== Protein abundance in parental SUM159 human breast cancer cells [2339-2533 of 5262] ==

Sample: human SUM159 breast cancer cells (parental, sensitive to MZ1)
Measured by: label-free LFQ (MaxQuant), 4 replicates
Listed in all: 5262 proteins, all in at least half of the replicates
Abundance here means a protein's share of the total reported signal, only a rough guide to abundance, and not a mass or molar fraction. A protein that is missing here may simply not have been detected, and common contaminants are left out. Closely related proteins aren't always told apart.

GPX4 (Phospholipid hydroperoxide glutathione peroxidase GPX4): 35 ppm; PCYT2 (Ethanolamine-phosphate cytidylyltransferase): 35 ppm; SF3B6 (Splicing factor 3B subunit 6): 35 ppm; HDHD5 (Haloacid dehalogenase-like hydrolase domain-containing 5): 35 ppm; DRAP1 (Dr1-associated corepressor): 35 ppm; SLC35A4 (SLC35A4 upstream open reading frame protein): 35 ppm; EEFSEC (Selenocysteine-specific elongation factor): 34 ppm; CNOT9 (CCR4-NOT transcription complex subunit 9): 34 ppm; APIP (Methylthioribulose-1-phosphate dehydratase): 34 ppm; HINT2 (Adenosine 5'-monophosphoramidase HINT2): 34 ppm.
FAF1 (FAS-associated factor 1): 34 ppm; GALNT5 (Polypeptide N-acetylgalactosaminyltransferase 5): 34 ppm; PPP4R3A (Serine/threonine-protein phosphatase 4 regulatory subunit 3A): 34 ppm; TBC1D5 (TBC1 domain family member 5): 34 ppm; FDXR (NADPH:adrenodoxin oxidoreductase, mitochondrial): 34 ppm; LZIC (Protein LZIC): 34 ppm; ZNF638 (Zinc finger protein 638): 34 ppm; NDUFV1 (NADH dehydrogenase [ubiquinone] flavoprotein 1, mitochondrial): 34 ppm; DHX8 (ATP-dependent RNA helicase DHX8): 34 ppm; ISOC1 (Isochorismatase domain-containing protein 1): 34 ppm.
CRYBG1 (Beta/gamma crystallin domain-containing protein 1): 34 ppm; MRPS28 (Small ribosomal subunit protein bS1m): 34 ppm; DDRGK1 (DDRGK domain-containing protein 1): 34 ppm; ELP2 (Elongator complex protein 2): 34 ppm; NFU1 (NFU1 iron-sulfur cluster scaffold homolog, mitochondrial): 34 ppm; NUP88 (Nuclear pore complex protein Nup88): 34 ppm; SVIL (Supervillin): 34 ppm; LTN1 (E3 ubiquitin-protein ligase listerin): 34 ppm; OSTF1 (Osteoclast-stimulating factor 1): 34 ppm; KIF4A (Chromosome-associated kinesin KIF4A): 34 ppm.
NIPBL (Nipped-B-like protein): 34 ppm; MRPS16 (Small ribosomal subunit protein bS16m): 34 ppm; AQR (RNA helicase aquarius): 34 ppm; EFL1 (Elongation factor-like GTPase 1): 34 ppm; CLCC1 (Chloride channel CLIC-like protein 1): 34 ppm; SPTLC1 (Serine palmitoyltransferase 1): 34 ppm; POLD2 (DNA polymerase delta subunit 2): 33 ppm; LUC7L2 (Putative RNA-binding protein Luc7-like 2): 33 ppm; NSA2 (Ribosome biogenesis protein NSA2 homolog): 33 ppm; KIF2C (Kinesin-like protein KIF2C): 33 ppm.
SEPTIN8 (Septin-8): 33 ppm; PRPSAP2 (Phosphoribosyl pyrophosphate synthase-associated protein 2): 33 ppm; STXBP3 (Syntaxin-binding protein 3): 33 ppm; CFAP20 (Cilia- and flagella-associated protein 20): 33 ppm; FAM162A (Protein FAM162A): 33 ppm; KCNAB2 (Voltage-gated potassium channel subunit beta-2): 33 ppm; CIT (Citron Rho-interacting kinase): 33 ppm; NUP37 (Nucleoporin Nup37): 33 ppm; DERA (Deoxyribose-phosphate aldolase): 33 ppm; STX5 (Syntaxin-5): 33 ppm.
NUDCD3 (NudC domain-containing protein 3): 33 ppm; PUM1 (Pumilio homolog 1): 33 ppm; RIOX2 (Ribosomal oxygenase 2): 33 ppm; BAZ1A (Bromodomain adjacent to zinc finger domain protein 1A): 33 ppm; EPN1 (Epsin-1): 33 ppm; CD70 (CD70 antigen): 33 ppm; TMX4 (Thioredoxin-related transmembrane protein 4): 33 ppm; EEF1A2 (Elongation factor 1-alpha 2): 33 ppm; SCYL2 (SCY1-like protein 2): 33 ppm; RPRD1A (Regulation of nuclear pre-mRNA domain-containing protein 1A): 33 ppm.
SURF6 (Surfeit locus protein 6): 33 ppm; DARS2 (Aspartate--tRNA ligase, mitochondrial): 33 ppm; SCCPDH (Saccharopine dehydrogenase-like oxidoreductase): 33 ppm; CRNKL1 (Crooked neck-like protein 1): 33 ppm; MAP1LC3B/MAP1LC3B2 (Microtubule-associated protein 1 light chain 3 beta): 33 ppm; INPPL1 (Phosphatidylinositol 3,4,5-trisphosphate 5-phosphatase 2): 33 ppm; LSM1 (U6 snRNA-associated Sm-like protein LSm1): 33 ppm; POLR2H (DNA-directed RNA polymerases I, II, and III subunit RPABC3): 33 ppm; RAB8A (Ras-related protein Rab-8A): 33 ppm; PPIL1 (Peptidyl-prolyl cis-trans isomerase-like 1): 32 ppm.
QRICH1 (Transcriptional regulator QRICH1): 32 ppm; NUP85 (Nuclear pore complex protein Nup85): 32 ppm; RAB13 (Ras-related protein Rab-13): 32 ppm; GAA (Lysosomal alpha-glucosidase): 32 ppm; IRF2BP1 (Interferon regulatory factor 2-binding protein 1): 32 ppm; KIF1B (Kinesin-like protein KIF1B): 32 ppm; NOC3L (Nucleolar complex protein 3 homolog): 32 ppm; BLMH (Bleomycin hydrolase): 32 ppm; STAG2 (Cohesin subunit SA-2): 32 ppm; RTCA (RNA 3'-terminal phosphate cyclase): 32 ppm.
AFG2B (ATPase family gene 2 protein homolog B): 32 ppm; SPANXB1 (Sperm protein associated with the nucleus on the X chromosome B1): 32 ppm; LYPLAL1 (Lysophospholipase-like protein 1): 32 ppm; LAMTOR5 (Ragulator complex protein LAMTOR5): 32 ppm; IGF2BP2 (Insulin-like growth factor 2 mRNA-binding protein 2): 32 ppm; PDP1 ([Pyruvate dehydrogenase [acetyl-transferring]]-phosphatase 1, mitochondrial): 32 ppm; SOST (Sclerostin): 32 ppm; CTSL (Procathepsin L): 32 ppm; PRKAG1 (5'-AMP-activated protein kinase subunit gamma-1): 32 ppm; NUDT1 (Oxidized purine nucleoside triphosphate hydrolase): 32 ppm.
ARMC1 (Armadillo repeat-containing protein 1): 32 ppm; CBL (E3 ubiquitin-protein ligase CBL): 32 ppm; CARS2 (Probable cysteine--tRNA ligase, mitochondrial): 32 ppm; C12orf57 (Protein C10): 32 ppm; UBE2C (Ubiquitin-conjugating enzyme E2 C): 32 ppm; SYNJ2BP (Synaptojanin-2-binding protein): 32 ppm; PEF1 (Peflin): 32 ppm; DGKA (Diacylglycerol kinase alpha): 32 ppm; CXorf38 (Uncharacterized protein CXorf38): 32 ppm; DNAJC2 (DnaJ homolog subfamily C member 2): 32 ppm.
TXLNG (Gamma-taxilin): 32 ppm; ROCK1 (Rho-associated protein kinase 1): 32 ppm; MRPL14 (Large ribosomal subunit protein uL14m): 32 ppm; LIMD1 (LIM domain-containing protein 1): 31 ppm; GCLC (Glutamate--cysteine ligase catalytic subunit): 31 ppm; PRPSAP1 (Phosphoribosyl pyrophosphate synthase-associated protein 1): 31 ppm; PSMD9 (26S proteasome non-ATPase regulatory subunit 9): 31 ppm; COX7A2L (Cytochrome c oxidase subunit 7A2-like, mitochondrial): 31 ppm; VAV2 (Guanine nucleotide exchange factor VAV2): 31 ppm; CHMP4A (Charged multivesicular body protein 4a): 31 ppm.
SLFN5 (Schlafen family member 5): 31 ppm; SPCS1 (Signal peptidase complex subunit 1): 31 ppm; EXOC3 (Exocyst complex component 3): 31 ppm; CEP170 (Centrosomal protein of 170 kDa): 31 ppm; STX7 (Syntaxin-7): 31 ppm; ACADSB (Short/branched chain specific acyl-CoA dehydrogenase, mitochondrial): 31 ppm; ANAPC7 (Anaphase-promoting complex subunit 7): 31 ppm; TACO1 (Translational activator of cytochrome c oxidase 1): 31 ppm; SMARCD2 (SWI/SNF-related matrix-associated actin-dependent regulator of chromatin subfamily D member 2): 31 ppm; TTI1 (TELO2-interacting protein 1 homolog): 31 ppm.
STXBP1 (Syntaxin-binding protein 1): 31 ppm; HSD17B11 (Estradiol 17-beta-dehydrogenase 11): 31 ppm; ARHGAP5 (Rho GTPase-activating protein 5): 31 ppm; IMP3 (U3 small nucleolar ribonucleoprotein protein IMP3): 31 ppm; FKBP15 (FK506-binding protein 15): 31 ppm; LIG3 (DNA ligase 3): 31 ppm; SDAD1 (Protein SDA1 homolog): 31 ppm; PDCD4 (Programmed cell death protein 4): 31 ppm; SNX4 (Sorting nexin-4): 31 ppm; KDSR (3-ketodihydrosphingosine reductase): 31 ppm.
AAK1 (AP2-associated protein kinase 1): 31 ppm; PRCP (Lysosomal Pro-X carboxypeptidase): 31 ppm; CBX1 (Chromobox protein homolog 1): 31 ppm; PIP4K2C (Phosphatidylinositol 5-phosphate 4-kinase type-2 gamma): 31 ppm; DNPH1 (5-hydroxymethyl-dUMP N-hydrolase): 31 ppm; PPIL3 (Peptidyl-prolyl cis-trans isomerase-like 3): 31 ppm; CAMK2D (Calcium/calmodulin-dependent protein kinase type II subunit delta): 31 ppm; ATP6V0A1 (V-type proton ATPase 116 kDa subunit a 1): 31 ppm; SLC30A7 (Zinc transporter 7): 31 ppm; EPS8 (Epidermal growth factor receptor kinase substrate 8): 31 ppm.
PTPRK (Receptor-type tyrosine-protein phosphatase kappa): 31 ppm; MEAK7 (MTOR-associated protein MEAK7): 30 ppm; IL18 (Interleukin-18): 30 ppm; RIF1 (Telomere-associated protein RIF1): 30 ppm; MRPL19 (Large ribosomal subunit protein bL19m): 30 ppm; ABHD11 (sn-1-specific diacylglycerol lipase ABHD11): 30 ppm; GLYR1 (Cytokine-like nuclear factor N-PAC): 30 ppm; PNPLA6 (Patatin-like phospholipase domain-containing protein 6): 30 ppm; RARS2 (Probable arginine--tRNA ligase, mitochondrial): 30 ppm; BCS1L (Mitochondrial chaperone BCS1): 30 ppm.
OTULIN (Ubiquitin thioesterase otulin): 30 ppm; PDCL3 (Phosducin-like protein 3): 30 ppm; DHFR (Dihydrofolate reductase): 30 ppm; IK (Protein Red): 30 ppm; CRYZL1 (Quinone oxidoreductase-like protein 1): 30 ppm; MTMR6 (Phosphatidylinositol-3,5-bisphosphate 3-phosphatase MTMR6): 30 ppm; APOBEC3C (DNA dC->dU-editing enzyme APOBEC-3C): 30 ppm; NIPSNAP2 (Protein NipSnap homolog 2): 30 ppm; LRWD1 (Leucine-rich repeat and WD repeat-containing protein 1): 30 ppm; SELENOM (Selenoprotein M): 30 ppm.
PNO1 (RNA-binding protein PNO1): 30 ppm; RBM15 (RNA-binding protein 15): 30 ppm; MRPL3 (Large ribosomal subunit protein uL3m): 30 ppm; H2AC20/H2AC18 (Histone H2A type 2-C): 30 ppm; NDUFA6 (NADH dehydrogenase [ubiquinone] 1 alpha subcomplex subunit 6): 30 ppm; TAX1BP3 (Tax1-binding protein 3): 30 ppm; VAMP8 (Vesicle-associated membrane protein 8): 30 ppm; OAS3 (2'-5'-oligoadenylate synthase 3): 30 ppm; MRRF (Ribosome-recycling factor, mitochondrial): 30 ppm; PSME3IP1 (PSME3-interacting protein): 30 ppm.
SEC62 (Translocation protein SEC62): 30 ppm; LARP4 (La-related protein 4): 30 ppm; EIF4G3 (Eukaryotic translation initiation factor 4 gamma 3): 30 ppm; RABGAP1 (Rab GTPase-activating protein 1): 30 ppm; CDK7 (Cyclin-dependent kinase 7): 30 ppm; ENY2 (Transcription and mRNA export factor ENY2): 30 ppm; UBE2S (Ubiquitin-conjugating enzyme E2 S): 30 ppm; PTBP3 (Polypyrimidine tract-binding protein 3): 30 ppm; RP2 (Protein XRP2): 29 ppm; HSBP1 (Heat shock factor-binding protein 1): 29 ppm.
ANKRD13A (Ankyrin repeat domain-containing protein 13A): 29 ppm; FYCO1 (FYVE and coiled-coil domain-containing protein 1): 29 ppm; TBK1 (Serine/threonine-protein kinase TBK1): 29 ppm; SOAT1 (Sterol O-acyltransferase 1): 29 ppm; LSM4 (U6 snRNA-associated Sm-like protein LSm4): 29 ppm; GOLIM4 (Golgi integral membrane protein 4): 29 ppm; NDC80 (Kinetochore protein NDC80 homolog): 29 ppm; GAK (Cyclin-G-associated kinase): 29 ppm; PUS1 (Pseudouridylate synthase 1 homolog): 29 ppm; NKRF (NF-kappa-B-repressing factor): 29 ppm.
MRPL41 (Large ribosomal subunit protein mL41): 29 ppm; EXOC1 (Exocyst complex component 1): 29 ppm; RAP1B/RAP1BL (Ras-related protein Rap-1b): 29 ppm; HOOK3 (Protein Hook homolog 3): 29 ppm; P3H4 (Endoplasmic reticulum protein SC65): 29 ppm.